Title: Homo sapiens MTHFD1, C-1-tetrahydrofolate synthase, cytoplasmic [P11586] (entries 1 to 277 of 1386)

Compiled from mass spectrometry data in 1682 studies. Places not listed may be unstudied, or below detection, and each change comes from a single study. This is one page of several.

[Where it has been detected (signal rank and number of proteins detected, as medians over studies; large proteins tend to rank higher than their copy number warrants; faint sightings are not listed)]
JJN-3 cells — rank 19 of 8400 (1 study)
GSC456 glioblastoma stem cells — rank 29 of 7000 (1 study)
KG-1a cells — rank 36 of 6000 (1 study)
cervical squamous cell carcinoma cells — rank 38 of 6300 (1 study)
SCaBER cells — rank 37 of 5400 (1 study)
KG-1 cells — rank 40 of 6000 (1 study)
OCI-Ly1 cells — rank 46 of 7900 (1 study)
TEX cells — rank 51 of 6800 (1 study)
cancer cell lines — rank 52 of 6900 (2 studies, 41 to 63)
SW1990 cells — rank 53 of 7000 (1 study)
hepatocytes — rank 40 of 3500 (7 studies, 33 to 200)
A549-hACE2 cells (Homo sapiens with Severe acute respiratory syndrome coronavirus 2) — rank 57 of 6700 (1 study)
A549-hACE2 cells — rank 57 of 6700 (1 study)
MDA-MB-231-LM2 cells — rank 54 of 5600 (1 study)
LS180 cells — rank 77 of 11000 (1 study)
RC-K8 cells — rank 69 of 7800 (1 study)
primary hepatocytes — rank 56 of 4900 (3 studies, 47 to 170)
NCI-H929 cells — rank 76 of 8500 (1 study)
SNU-C5 cells (Homo sapiens with Escherichia coli) — rank 85 of 9100 (1 study)
Panc 10.05 cells — rank 68 of 5500 (1 study)
JeKo-1 cells — rank 69 of 5500 (1 study)
LNCaP-abl cells — rank 41 of 1900 (1 study)
MCF7 and T47D cells — rank 83 of 7400 (1 study)
SD-1 cells — rank 73 of 5700 (1 study)
SNU-C5 cells — rank 87 of 8000 (1 study)
differentiated neural progenitor cells — rank 76 of 5900 (1 study)
MOLT-4 cells — rank 74 of 5600 (2 studies, 62 to 87)
osteosarcoma cells — rank 86 of 7100 (1 study)
ovarian clear cell carcinoma cells — rank 80 of 6100 (1 study)
U1 cells (Homo sapiens with Human immunodeficiency virus 1) — rank 83 of 6400 (1 study)
KM12L4a cells — rank 78 of 5600 (1 study)
SET-2 cells — rank 80 of 5900 (1 study)
COR-L24 cells — rank 96 of 8500 (1 study)
T2 cells — rank 72 of 4700 (1 study)
bladder cancer cell lines — rank 74 of 4900 (1 study)
EOL-1 cells — rank 82 of 5900 (1 study)
fibroblasts (Homo sapiens with human cytomegalovirus) — rank 88 of 6600 (1 study)
SCC13 cells — rank 72 of 4400 (1 study)
liver — rank 75 of 4700 (21 studies, middle half 55 to 130)
giant cell tumor of bone cells — rank 95 of 7000 (1 study)
lymphoblastoid cells — rank 68 of 3600 (2 studies, 54 to 82)
WaGa cells (Homo sapiens with Merkel cell polyomavirus) — rank 74 of 4200 (1 study)
92-1 cells — rank 63 of 2900 (1 study)
ABC-1 cells — rank 67 of 3300 (1 study)
Kasumi-1 cells — rank 78 of 4500 (3 studies, 64 to 98)
HaCaT cells (Homo sapiens with Human alphaherpesvirus 1) — rank 90 of 5800 (1 study)
LM2 cells — rank 100 of 7400 (1 study)
mammary epithelial and breast cancer cell lines — rank 78 of 4300 (1 study)
RS4;11 cells — rank 94 of 5800 (1 study)
A549-ACE2 cells (Homo sapiens with Severe acute respiratory syndrome coronavirus 2) — rank 93 of 5700 (3 studies, 90 to 510)
HFFF2 cells (Homo sapiens with Human betaherpesvirus 5) — rank 100 of 6800 (1 study)
SW1463 cells — rank 120 of 8600 (1 study)
BT-549 cells — rank 96 of 5900 (4 studies, 82 to 700)
WM239A cells — rank 110 of 7200 (1 study)
MEL202 R625G-DEG cells — rank 110 of 7900 (1 study)
HFFF-TERT fibroblasts (Homo sapiens with human cytomegalovirus) — rank 98 of 5800 (1 study)
U937 cells — rank 95 of 5400 (6 studies, 60 to 330)
skin-derived mast cells — rank 83 of 4100 (1 study)
NCI-H1568 cells — rank 110 of 7200 (1 study)
ME-1 cells — rank 99 of 5800 (1 study)
urothelial tumor cells — rank 81 of 3700 (1 study)
liver spheroids — rank 81 of 3700 (2 studies, 72 to 90)
HK-2 cells (Homo sapiens with Severe acute respiratory syndrome coronavirus 2) — rank 88 of 4300 (1 study)
PC-3 cells — rank 100 of 5800 (10 studies, middle half 82 to 120)
SW480 and SW620 cells — rank 82 of 3700 (1 study)
A549-ACE2 cells — rank 100 of 5700 (3 studies, 96 to 460)
KBM-7 cells — rank 120 of 7500 (1 study)
CD34+ hematopoietic stem/progenitor cells — rank 120 of 7000 (1 study)
PL45 cells — rank 69 of 2500 (1 study)
iPSC-derived astrocytes (Homo sapiens with JC polyomavirus) — rank 120 of 7600 (1 study)
ML-2 cells — rank 110 of 5800 (1 study)
MKL-1 cells (Homo sapiens with Merkel cell polyomavirus) — rank 89 of 3900 (1 study)
GP2d cells — rank 110 of 6200 (1 study)
RMG-1 cells — rank 72 of 2500 (1 study)
THP-1 macrophages (Homo sapiens with Vaccinia virus) — rank 120 of 7200 (1 study)
stem cell-derived cerebral organoids — rank 110 of 5600 (1 study)
293T cells (Homo sapiens with Severe acute respiratory syndrome coronavirus 2) — rank 130 of 7600 (1 study)
PeTa cells — rank 89 of 3700 (1 study)
urothelial tumoroids — rank 91 of 3800 (1 study)
UT-7 cells — rank 110 of 5900 (1 study)
1BR3-hTERT cells — rank 130 of 7400 (1 study)
OCI-AML2 cells — rank 110 of 5200 (2 studies, 84 to 130)
osteoblasts — rank 130 of 7100 (1 study)
kidney tubulointerstitium — rank 130 of 6800 (1 study)
1321N1 cells — rank 160 of 11000 (1 study)
B-ALL cells — rank 67 of 1800 (1 study)
adipocytes — rank 96 of 3700 (2 studies, 43 to 150)
MM6 cells — rank 120 of 5900 (1 study)
Mono-Mac-6 cells — rank 120 of 6000 (1 study)
OECM-1 cells — rank 130 of 6700 (1 study)
U2OS cells — rank 110 of 4800 (20 studies, middle half 56 to 210)
NCM460 cells — rank 59 of 1300 (1 study)
naive pluripotent stem cells — rank 110 of 4300 (1 study)
RERF-LC-KJ cells — rank 95 of 3300 (1 study)
embryoid bodies — rank 140 of 7200 (1 study)
UM-UC-3 cells — rank 110 of 4100 (2 studies, 70 to 150)
Caco-2 cells (Homo sapiens with Severe acute respiratory syndrome coronavirus 2) — rank 120 of 5100 (4 studies, 76 to 160)
UPMM3 cells — rank 99 of 3200 (1 study)
NCI-H2030 cells — rank 130 of 5600 (2 studies, 120 to 140)
NALM-6 cells — rank 160 of 8100 (1 study)
HFFF-TERT fibroblasts — rank 150 of 6900 (2 studies, 110 to 190)
renal proximal tubular epithelial cells (Homo sapiens with BK polyomavirus) — rank 160 of 7500 (1 study)
UPMM2 cells — rank 99 of 3000 (1 study)
A673 cells — rank 140 of 5900 (2 studies, 98 to 180)
HLE-B3 cells — rank 120 of 4600 (1 study)
H441 cells — rank 160 of 7600 (3 studies, 81 to 670)
bone marrow reticulocytes — rank 77 of 1700 (1 study)
intervertebral disc — rank 69 of 1400 (1 study)
A549 cells (Homo sapiens with Human adenovirus C serotype 5) — rank 140 of 5600 (1 study)
HFFF-TERT fibroblasts (Homo sapiens with Vaccinia virus) — rank 160 of 6900 (2 studies, 110 to 200)
Ewing sarcoma xenograft tumors (Homo sapiens with Mus musculus) — rank 140 of 5600 (1 study)
cultured adipocytes — rank 140 of 6000 (1 study)
renal proximal tubular epithelial cells — rank 160 of 7500 (1 study)
A1847 cells — rank 130 of 4400 (1 study)
UPMD2 cells — rank 110 of 3200 (1 study)
LS1034 cells — rank 170 of 7900 (1 study)
293T cells — rank 140 of 5400 (2 studies)
NB1 cells — rank 170 of 8300 (2 studies, 140 to 200)
OCI-AML5 cells — rank 150 of 5900 (1 study)
reticulocytes — rank 66 of 1200 (1 study)
PL-21 cells — rank 150 of 5700 (1 study)
activated CD4+ T cells — rank 120 of 3400 (1 study)
embryonic stem cells — rank 170 of 7100 (6 studies, 62 to 420)
HPB-ALL cells — rank 110 of 3200 (1 study)
H1792 cells — rank 110 of 2900 (1 study)
H9 embryonic stem cells — rank 130 of 4600 (1 study)
Patu-T cells — rank 100 of 2800 (1 study)
induced pluripotent stem cells — rank 170 of 7000 (20 studies, middle half 120 to 250)
D283 Med cells — rank 200 of 9600 (1 study)
NCI-H292 cells — rank 91 of 2000 (1 study)
SIG-M5 cells — rank 160 of 5800 (1 study)
MCF7 cells — rank 130 of 4200 (37 studies, middle half 85 to 220)
intervertebral disc (Homo sapiens with Mycobacterium tuberculosis) — rank 76 of 1400 (1 study)
SW48 cells — rank 120 of 3400 (1 study)
cultured breast cell line — rank 170 of 6900 (1 study)
MD55A3 cells — rank 180 of 7700 (1 study)
HEK293T cells — rank 140 of 4700 (50 studies, middle half 96 to 260)
mesangial cells — rank 170 of 6800 (1 study)
Capan-2 cells — rank 100 of 2400 (3 studies, 86 to 180)
RKO cells — rank 150 of 5200 (9 studies, middle half 140 to 170)
HEL92.1.7 cells — rank 160 of 5800 (1 study)
Jurkat cells — rank 160 of 5600 (19 studies, middle half 120 to 250)
luminal progenitor cells — rank 160 of 5800 (1 study)
tumor — rank 170 of 6200 (1 study)
ALL-SIL cells — rank 120 of 3300 (1 study)
KYSE-270 cells — rank 200 of 8300 (1 study)
H4 neuroglioma cells — rank 130 of 3500 (1 study)
iPS cells — rank 130 of 3400 (5 studies, 100 to 270)
SK-N-BE(2) cells (Homo sapiens with Human alphaherpesvirus 3) — rank 160 of 5600 (1 study)
BT-474 cells — rank 170 of 5800 (4 studies, 100 to 230)
ERα-CALUX cells — rank 150 of 4700 (1 study)
H1299 cells — rank 190 of 7300 (3 studies, 110 to 300)
KMS-34 cells — rank 150 of 4700 (1 study)
dermal microvascular endothelial cells — rank 180 of 6700 (2 studies, 170 to 200)
NCI-H1975 cells — rank 170 of 5500 (2 studies, 88 to 240)
SK-N-BE(2) cells — rank 180 of 6600 (2 studies, 140 to 230)
podocytes — rank 120 of 2700 (2 studies, 100 to 130)
KARPAS-45 cells — rank 130 of 3400 (1 study)
SK-N-SH cells (Homo sapiens with Severe acute respiratory syndrome coronavirus 2) — rank 160 of 4600 (1 study)
HAP1 cells — rank 190 of 7000 (12 studies, middle half 120 to 330)
medulloblastoma — rank 200 of 7700 (2 studies, 160 to 240)
IGROV1 cells — rank 160 of 5200 (1 study)
JSQ-3 cells — rank 130 of 3300 (1 study)
NB4 cells — rank 160 of 4900 (2 studies, 140 to 180)
LM3 cells — rank 170 of 5300 (1 study)
kidney tubular epithelial cells — rank 220 of 9200 (1 study)
SKOV3-IP1 cells — rank 180 of 6300 (1 study)
Merkel cell carcinoma xenograft tumor (Homo sapiens with Mus musculus) — rank 240 of 11000 (1 study)
AC16 cells (Homo sapiens with Severe acute respiratory syndrome coronavirus 2) — rank 150 of 4400 (1 study)
LNCaP AI cells — rank 190 of 6700 (1 study)
HCC827 cells — rank 160 of 4500 (2 studies, 79 to 230)
A549 cells (Homo sapiens with Influenza B virus) — rank 170 of 5300 (1 study)
A549 cells — rank 180 of 6100 (30 studies, middle half 110 to 310)
PNT1A cells — rank 170 of 5300 (1 study)
neuroblastoma cells — rank 120 of 2700 (2 studies, 95 to 150)
SUIT-2.028 cells — rank 98 of 1700 (1 study)
HL-60 cells — rank 160 of 4600 (6 studies, 88 to 530)
NCI-H23 cells — rank 180 of 5400 (2 studies, 150 to 200)
PC-3 and PC-3M cells — rank 120 of 2600 (1 study)
WM-266-4 cells — rank 120 of 2500 (1 study)
KM12 cells — rank 180 of 5500 (2 studies, 130 to 220)
OKF6/TERT1 cells — rank 150 of 4100 (1 study)
SQ20B cells — rank 140 of 3200 (1 study)
CaOV3 cells — rank 170 of 5000 (1 study)
SK-MEL-2 cells — rank 200 of 6600 (1 study)
EA.hy926 cells — rank 210 of 7900 (2 studies, 210 to 220)
SKM-1 cells — rank 190 of 6000 (1 study)
MIA PaCa-2 cells — rank 180 of 5100 (13 studies, middle half 120 to 320)
U251 cells — rank 180 of 5400 (3 studies, 140 to 200)
MDA-MB-468 cells — rank 180 of 5600 (5 studies, 130 to 320)
lymphoma cell lines — rank 240 of 9100 (1 study)
skin tumor — rank 200 of 6500 (1 study)
SiHa cells (Homo sapiens with Human papillomavirus type 16) — rank 160 of 3900 (1 study)
HFFF-TERT fibroblasts (Homo sapiens with Human betaherpesvirus 5) — rank 210 of 7000 (2 studies, 170 to 250)
A549 cells (Homo sapiens with Severe acute respiratory syndrome coronavirus 2) — rank 160 of 4100 (4 studies, 76 to 330)
OCI-AML3 cells — rank 160 of 4300 (3 studies, 94 to 600)
CHLA-266 cells — rank 130 of 2700 (1 study)
T-REx-293 cells — rank 210 of 7100 (2 studies, 130 to 300)
HUVEC-CS cells — rank 200 of 5900 (1 study)
HepAD38 cells — rank 170 of 4400 (1 study)
Expi293F cells — rank 150 of 3400 (1 study)
SaOS-2 cells — rank 210 of 7000 (1 study)
HFFF2 cells — rank 210 of 6700 (1 study)
cultured cancer cells — rank 240 of 8300 (1 study)
HEK293T cells (Homo sapiens with Human immunodeficiency virus 1) — rank 73 of 800 (1 study)
AsPC-1 cells — rank 160 of 4000 (3 studies, 150 to 200)
T47D cells — rank 170 of 4300 (8 studies, middle half 66 to 280)
DLD-1 cells — rank 160 of 3800 (9 studies, middle half 140 to 180)
T24 cells — rank 170 of 4400 (4 studies, 63 to 230)
LOUCY cells — rank 160 of 3600 (1 study)
internal thoracic artery endothelial cells — rank 150 of 3000 (1 study)
SW620 cells — rank 190 of 5000 (6 studies, 140 to 430)
PLB-985 cells — rank 210 of 5900 (1 study)
PSN1 cells — rank 250 of 8900 (1 study)
CCRF-CEM cells — rank 160 of 3600 (1 study)
Hs 578T cells — rank 200 of 5600 (2 studies, 130 to 270)
Flp-In T-REx 293 cells — rank 250 of 8300 (1 study)
SUIT-2 cells — rank 130 of 2300 (2 studies, 120 to 140)
SUM159PT cells — rank 200 of 5600 (6 studies, 100 to 800)
gastric cancer cell lines — rank 240 of 7500 (1 study)
iPSC-derived cardiac cells — rank 230 of 6800 (1 study)
CFPAC-1 cells — rank 130 of 2200 (2 studies, 100 to 150)
bone marrow mesenchymal stem cells — rank 200 of 5500 (2 studies, 160 to 250)
pericytes — rank 220 of 6500 (1 study)
vertebra bone marrow — rank 200 of 5400 (1 study)
HPAF-II cells — rank 140 of 2700 (3 studies, 120 to 160)
THP-1 cells (Homo sapiens with Semliki Forest virus) — rank 200 of 4900 (1 study)
A431/CCKBR cells — rank 160 of 3500 (1 study)
iPSC-derived neuronal cells — rank 240 of 7600 (1 study)
HEK293 cells — rank 200 of 5300 (54 studies, middle half 130 to 280)
H226 cells — rank 160 of 3100 (1 study)
N/TERT keratinocytes — rank 190 of 4700 (1 study)
LNCaP cells — rank 220 of 6000 (7 studies, 61 to 420)
medulloblastoma tumor — rank 260 of 8300 (1 study)
low-grade serous ovarian carcinoma cell lines — rank 210 of 5500 (1 study)
Burkitt lymphoma tumor — rank 200 of 4900 (1 study)
DU145 cells — rank 220 of 6200 (2 studies, 160 to 290)
LX-2 cells — rank 240 of 7300 (2 studies, 170 to 320)
urothelial cells — rank 250 of 7500 (1 study)
HCCLM3 cells — rank 220 of 5800 (1 study)
K029A cells — rank 230 of 6600 (1 study)
C-28/I2 cells — rank 180 of 3800 (1 study)
HEK293T cells (Homo sapiens with Severe acute respiratory syndrome coronavirus 2) — rank 210 of 5200 (1 study)
mammary xenograft tumor (Homo sapiens with Mus musculus) — rank 260 of 8100 (1 study)
NCH82 cells — rank 150 of 2600 (1 study)
U-87 MG cells — rank 210 of 5200 (4 studies, 51 to 640)
SK-MEL-28 cells — rank 250 of 7000 (2 studies, 120 to 380)
NCI-H660 cells — rank 290 of 9500 (1 study)
MAST109 cells — rank 280 of 8700 (1 study)
KCNR cells — rank 280 of 8700 (1 study)
HEK293 Flp-In cells — rank 270 of 8400 (1 study)
H292 cells — rank 120 of 1700 (1 study)
Ewing sarcoma cells — rank 260 of 7300 (1 study)
SNU-423 cells — rank 240 of 6600 (1 study)
LUHMES cells — rank 210 of 4700 (2 studies, 160 to 250)
ChiPS4 cells — rank 190 of 3900 (1 study)
PEER cells — rank 180 of 3400 (1 study)
HBEC3-KT cells — rank 200 of 4600 (1 study)
HPAC cells — rank 150 of 2400 (3 studies, 95 to 160)
TIG-3 cells — rank 250 of 6700 (1 study)
Flp-In 293 cells — rank 270 of 7700 (1 study)
urothelial cells (Homo sapiens with BK polyomavirus) — rank 270 of 7500 (1 study)
retinal pigment epithelium — rank 260 of 7100 (1 study)
RPMI-8226 cells — rank 220 of 4900 (3 studies, 82 to 540)
HT-29 cells — rank 260 of 7100 (6 studies, 170 to 870)
A2780 cells — rank 240 of 6100 (4 studies, 210 to 330)
MDA-MB-231 cells — rank 200 of 4100 (39 studies, middle half 100 to 400)
pancreatic cancer cell lines — rank 180 of 3500 (1 study)
enteroids — rank 250 of 6300 (1 study)
RPE1 cells — rank 170 of 3000 (5 studies, 120 to 590)
MCF7-TR cells — rank 110 of 1300 (1 study)
brain microvascular endothelial cells — rank 220 of 4900 (5 studies, 180 to 440)
SeAx cells — rank 190 of 3500 (1 study)
DAOY cells — rank 240 of 5900 (2 studies, 240 to 250)
iPSC-derived retinal pigment epithelium — rank 280 of 7600 (1 study)
A549 cells (Homo sapiens with Influenza A virus) — rank 300 of 8600 (3 studies, 170 to 430)
low-grade serous ovarian cancer cells — rank 190 of 3400 (1 study)